== IgG receptor FcRn large subunit p51 (Fcgrt) in Mus musculus [Q61559] ==

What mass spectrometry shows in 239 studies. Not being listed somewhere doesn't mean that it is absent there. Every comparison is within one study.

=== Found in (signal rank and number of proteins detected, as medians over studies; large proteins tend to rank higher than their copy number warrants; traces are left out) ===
liver endothelial cells	#300 of 4100 (1 study)
splenic red pulp macrophages	#640 of 6400 (1 study)
tendon	#490 of 3600 (1 study)
peritoneal macrophages	#740 of 6800 (1 study)
liver-recruited macrophages	#640 of 4600 (1 study)
gonadal white adipose tissue	#350 of 1000 (1 study)
jejunum	#1000 of 7600 (2 studies, 850 to 1100)
brain endothelial cells	#740 of 3700 (6 studies, 420 to 2900)
hepatocytes	#980 of 5300 (2 studies, 290 to 1700)
subcutaneous white adipose tissue	#1100 of 6100 (3 studies, 880 to 1400)
peritoneal exudate cells	#1000 of 4700 (1 study)
intestine	#1500 of 7600 (3 studies, 84 to 3200)
cecal submucosal edema	#770 of 2100 (1 study)
liver sinusoidal endothelial cells	#1400 of 6500 (1 study)
thoracic aorta	#1600 of 7900 (1 study)
epididymal white adipose tissue	#1300 of 4800 (5 studies, 570 to 2200)
lymph node fibroblastic reticular cells	#1100 of 2800 (1 study)
gonadal white adipocytes	#1800 of 7600 (1 study)
brown adipose tissue	#1600 of 6000 (5 studies, 1400 to 3500)
gonadal adipose tissue	#1700 of 6400 (1 study)
Hoxb8-derived macrophages	#1400 of 4300 (1 study)
skeletal muscle	#1900 of 6500 (3 studies, 1800 to 2500)
ovary	#2100 of 6900 (2 studies, 2000 to 2200)
paw skin	#2100 of 6900 (2 studies, 1800 to 2300)
muscle-tendon junction	#1500 of 3400 (1 study)
GT1-7 cells	#1600 of 3700 (1 study)
superior mesenteric artery	#1300 of 2400 (1 study)
adipose tissue	#2200 of 6500 (1 study)
glomerulus	#1800 of 4200 (3 studies, 1300 to 2900)
small intestine	#2200 of 6000 (2 studies)
liver	#2100 of 5200 (72 studies, middle half 1600 to 2600)
aorta	#1900 of 4400 (3 studies, 1400 to 2100)
cultured microglia	#2500 of 7000 (1 study)
embryonic fibroblasts	#2700 of 8000 (6 studies, 2000 to 5900)
mesangial cells	#1800 of 3500 (1 study)
spleen	#2800 of 7800 (8 studies, middle half 2400 to 3100)
RAW264.7 cells	#1600 of 2800 (1 study)
left atrium	#2300 of 5500 (1 study)
sciatic nerve	#2600 of 6700 (4 studies, 1300 to 2700)
kidney	#2400 of 5500 (18 studies, middle half 1900 to 2900)
3T3-L1 adipocytes	#1800 of 3000 (1 study)
lung neutrophils	#2000 of 3800 (1 study)
preosteoclasts	#2500 of 5600 (1 study)
subcutaneous adipose tissue	#2600 of 6200 (2 studies, 1800 to 3400)
microglia	#2600 of 6000 (7 studies, 1300 to 4500)
cecum	#2200 of 4200 (1 study)
peritoneal mast cells	#2300 of 4700 (1 study)
visceral adipose tissue	#2700 of 6400 (2 studies, 2200 to 3200)
colon	#3100 of 8200 (4 studies, 2600 to 4100)
skin	#2500 of 5500 (2 studies, 1700 to 3400)
C2C12 myotubes	#2500 of 5400 (2 studies, 2400 to 2600)
quadriceps muscle	#2400 of 4700 (2 studies, 1500 to 3200)
right atrium	#2600 of 5500 (1 study)
soleus muscle	#2300 of 4200 (3 studies, 1100 to 2500)
pericytes	#2500 of 5000 (1 study)
kidney tubules	#2900 of 6600 (1 study)
J774A.1 cells	#2800 of 5900 (1 study)
right ventricle	#2600 of 5000 (2 studies)
lung tumor	#2800 of 5500 (1 study)
lung	#3000 of 6500 (10 studies, middle half 2500 to 3500)
glomerular endothelial cells	#2400 of 4000 (1 study)
fibroblasts	#3400 of 7900 (1 study)
tenocytes	#3000 of 6200 (1 study)
heart	#2700 of 4800 (12 studies, middle half 2400 to 3000)
cardiomyocytes	#2900 of 5800 (2 studies, 2100 to 3800)
muscle	#2300 of 3500 (1 study)
cardiac outflow tract	#3100 of 6200 (1 study)
dorsal root ganglion	#3500 of 7900 (3 studies, 2100 to 3600)
heart left ventricle	#2700 of 4600 (2 studies, 2700 to 2800)
circle of Willis	#2500 of 4000 (1 study)
left ventricle	#2800 of 4900 (3 studies, 2500 to 3600)
brain	#3700 of 8300 (3 studies, 3500 to 6800)
hepatoma cells	#3800 of 8600 (1 study)
glomeruli	#4100 of 9700 (1 study)
skin fibroblasts	#3000 of 5400 (1 study)
C2C12 cells	#3500 of 7200 (1 study)
diaphragm	#3300 of 6100 (1 study)
bone marrow	#3700 of 7600 (2 studies)
gastrocnemius muscle	#3000 of 4700 (2 studies, 2500 to 3400)
lung fibroblasts	#3600 of 7100 (1 study)
stomach	#3900 of 7700 (3 studies, 3200 to 4200)
intestinal epithelial cells	#3800 of 7300 (1 study)
podocytes	#3800 of 7400 (1 study)
small intestine epithelium	#3100 of 4900 (1 study)
pancreatic epithelial cells	#3300 of 5400 (1 study)
testis	#3800 of 7200 (3 studies, 1900 to 4000)
large intestine	#3900 of 7300 (1 study)
mammary xenograft tumor (Homo sapiens with Mus musculus)	#4200 of 8100 (1 study)
hypothalamus	#3700 of 6300 (1 study)
kidney glomerulus	#4400 of 8800 (1 study)
calvarial osteoblasts	#3300 of 4800 (1 study)
forebrain	#4200 of 7600 (1 study)
proximal colon	#3900 of 5900 (1 study)
pancreatic cancer cells	#4300 of 7100 (1 study)
bone marrow-derived macrophages	#4000 of 6200 (5 studies, 1900 to 5300)
B cells	#3900 of 6000 (1 study)
ileum	#4000 of 6100 (1 study)
colon epithelial cells	#4300 of 6800 (3 studies, 3200 to 4700)
femur	#4100 of 6200 (1 study)
pancreas	#4500 of 7400 (2 studies, 4400 to 4700)
cortex	#4300 of 6700 (1 study)
distal colon	#4200 of 6000 (1 study)
astrocytes	#4500 of 6800 (2 studies, 4000 to 4900)
MutuDC cells	#4400 of 6400 (1 study)
bone marrow inflammatory monocytes	#4500 of 6700 (1 study)
hippocampus	#4700 of 6800 (3 studies, 1600 to 4800)
spinal cord stem cell cultures	#5100 of 7700 (1 study)
BV-2 cells	#5400 of 8100 (1 study)
striatum	#5800 of 8800 (1 study)

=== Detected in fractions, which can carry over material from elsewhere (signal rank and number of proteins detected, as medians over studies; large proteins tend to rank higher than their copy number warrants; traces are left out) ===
GT1-7 cells, mitochondria	#740 of 3400 (1 study)
gonadal white adipocytes, culture medium	#1100 of 6900 (1 study)
lung, extracellular vesicles	#750 of 2600 (1 study)
GT1-7 cells, light organelle pellet	#910 of 3500 (1 study)
brain microvessels, microvascular fragments	#1500 of 9100 (1 study)

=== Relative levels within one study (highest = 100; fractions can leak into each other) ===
lung 100, kidney 76, spleen 21
cultured microglia 100, microglia 17, BV-2 cells 12
liver 100, kidney 68, brain 26
subcutaneous white adipose tissue 100, gonadal adipose tissue 67, small intestine 50, liver 49, down to brain 8
paw skin 100, sciatic nerve 93, dorsal root ganglion 60, dorsal spinal cord 20

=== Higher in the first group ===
trametinib plus nintedanib (3 days) vs untreated [secreted proteins in concentrated culture supernatant of mouse 9091 pancreatic cancer cells]: 2.6x (n=3)
trametinib plus nintedanib (7 days) vs untreated [secreted proteins in concentrated culture supernatant of mouse 9091 pancreatic cancer cells]: 2.1x (n=3)
4 weeks vs 1 week of age [brain of C57BL/6J mice]: 3x (n=9)
Zbed6 knockout vs wild type [C2C12 mouse myoblast cells]: 2.6x
6-AN/Cys@ZIF-8 (24 h) vs untreated [mouse Hepa1-6 hepatoma cells]: 1.7x (n=4)
unilateral ureteral obstruction vs sham operation [kidney of adult mice]: 1.7x (n=5)
AML1-ETO-driven vs MLL-AF9-driven leukemia [leukemia stem cell-enriched GFP+Kit+ bone marrow cells from mice transplanted with LSK cells transduced with an oncogene]: quantified only in AML1-ETO (n=4)
NPLC0393 vs no NPLC0393, both with CCl4 [liver of male C57BL/6 mice]: 1.3x (n=3)
bleomycin vs saline, in Vcan heterozygous mice [lung tissue of mice]: 1.7x (n=3)
32 °C vs 37 °C, both in 350 mOsm/l medium [quiescent primary lung fibroblasts from mice, grown to confluence in culture]: 1.5x (n=2)
beta-cell Vps41 knockout vs floxed control [pancreatic islets of female mice]: 2.9x (n=3)
smooth muscle-specific LRP1 knockout vs wild type [superior mesenteric artery of 14-week-old mice]: 1.8x (n=4)
NHWD870 (4 mg/kg, 3 weeks) vs untreated [testis of six-week-old male C57 mice]: 1.4x (n=3)

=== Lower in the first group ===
obese vs lean mice, ultracentrifugation-isolated AdEVs [adipocyte-derived extracellular vesicles from epididymal white adipose tissue of male C57BL/6J mice, isolated by ultracentrifugation]: 2.5x (n=4)
activated vs naive [primary B cells from mouse lymph nodes]: 3x (n=3)
LPS and IL-4 (24 h) vs naive [CD19+ B cells sorted from lymph nodes of adult C57BL/6 mice]: 5.3x (n=3)
anti-CD40 (40 h) vs naive [B cells purified from lymph nodes of adult C57BL/6 mice]: 2.5x (n=3)
anti-CD40 + IL-4 (40 h) vs naive [B cells purified from lymph nodes of adult C57BL/6 mice]: 3.9x (n=3)
anti-IgM (40 h) vs naive [B cells purified from lymph nodes of adult C57BL/6 mice]: quantified only in naive (n=3)
anti-IgM + anti-CD40 (40 h) vs naive [B cells purified from lymph nodes of adult C57BL/6 mice]: quantified only in naive (n=3); this study has 2 more such comparisons
wild-type C. rodentium-attached cells (6 dpi) vs uninfected [EpCAM+ colonic epithelial cells sorted from distal colon of C57BL/6 mice]: 1.7x (n=3)
CRM12 C. rodentium-attached cells (6 dpi) vs uninfected [EpCAM+ colonic epithelial cells sorted from distal colon of C57BL/6 mice]: 1.8x (n=3)
Lrrc58 siRNA A vs scramble siRNA [primary hepatocytes isolated from mouse liver, cultured]: 1.4x (n=5)
Lrrc58 siRNA B vs scramble siRNA [primary hepatocytes isolated from mouse liver, cultured]: 1.3x (n=5)
DEN-induced tumor vs saline-treated liver [mitochondria isolated from liver of adult C3H/HeJ mice]: 2x (n=8)
DEN-induced tumor vs nontumor tissue of DEN-treated mice [mitochondria isolated from liver of adult C3H/HeJ mice]: 2.2x (n=9)
Apc/Smad4 intestinal cancer cachexia vs wild-type littermates, females [liver of C57BL/6N-background mice]: 1.3x (n=2)
hepatocyte Tsc1 knockout with RagA GTP vs wild type [livers of adult female mice after 24 h fasting]: 1.4x (n=4)
liver-specific Lonp1 knockout vs wild type [liver of mice]: 1.7x (n=3)
old (19-21 months) vs young adult (3-4 months) [liver of mice]: 1.6x (n=5)
hepatocyte-specific Atg7 knockout vs control [cytoplasmic fraction of livers from 3-month-old C57BL/6 mice]: 1.7x
Neisseria OMVs (50 µg/mL, 24 h) vs PBS [mouse macrophages in culture]: 1.8x (n=3)
day 21 vs day 7 of osteogenic differentiation [matrix vesicles isolated from extracellular matrix of MC3T3-E1 mouse osteoblast cultures]: 2.1x (n=3)
CpG vs mock [MutuDC dendritic cell line from mouse]: 2.5x (n=3)
24 h 2D culture of primary hepatocytes vs whole liver [primary hepatocytes isolated from liver of adult male C57BL/6NTac mice and 2D-cultured vs liver of adult male C57BL/6NTac mice]: 2.9x (n=8)

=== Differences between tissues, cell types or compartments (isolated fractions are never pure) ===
brain capillary fraction vs whole brain lysate [Mus musculus]: 17x higher (n=4)
isolated brain endothelial cells vs full brain tissue [Mus musculus]: quantified only in Brain endothelial cells (n=4)
dorsal spinal cord vs dorsal root ganglia [Mus musculus]: 3x lower (n=6)
villi vs crypts, both pair-fed [Mus musculus]: 1.9x higher (n=7)
kidney vs brain [Mus musculus]: 2.6x higher (n=2)
left atrium vs left ventricle [heart tissue of mice]: 1.7x higher (n=3)
liver vs brain [Mus musculus]: 3.8x higher (n=2)
mesangial cells vs endothelial cells [Mus musculus]: 1.6x higher (n=5)
pDC vs cDC1 [Mus musculus]: 2.1x lower (n=4)
tendon vs central muscle [soleus muscle of mice, dissected into parts]: 11x higher (n=4)
tendon vs muscle-tendon junction [soleus muscle of mice, dissected into parts]: 6.2x higher (n=4)